Title: Vitis vinifera psbB Photosystem II CP47 reaction center protein

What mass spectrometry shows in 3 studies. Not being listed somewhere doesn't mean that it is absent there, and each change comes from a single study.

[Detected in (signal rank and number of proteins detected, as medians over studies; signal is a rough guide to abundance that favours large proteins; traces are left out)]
  young leaf	no. 8 of 2400 (1 study)
  young leaf (Vitis vinifera with Grapevine red blotch virus)	no. 9 of 2400 (1 study)
  leaf (Vitis vinifera with Grapevine red blotch virus)	no. 14 of 3000 (1 study)
  leaf	no. 14 of 2900 (1 study)
  leaf petiole	no. 20 of 3900 (1 study)
  leaf petiole (Vitis vinifera with Grapevine red blotch virus)	no. 24 of 4000 (1 study)
  berry skin	no. 47 of 1000 (1 study)
  berry mesocarp	no. 68 of 1400 (1 study)
  berry skin (Vitis vinifera with Vitis berlandieri with Vitis riparia)	no. 77 of 1000 (1 study)
  berry skin (Vitis vinifera with Vitis labrusca)	no. 110 of 820 (1 study)

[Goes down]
  veraison vs pre-veraison [berry mesocarp of Niagara Rosada grapevine]: 1.6× (n=3)
  post-veraison vs pre-veraison [berry mesocarp of Niagara Rosada grapevine]: 6.2× (n=3)
  post-veraison vs veraison [berry mesocarp of Niagara Rosada grapevine]: 3.7× (n=3)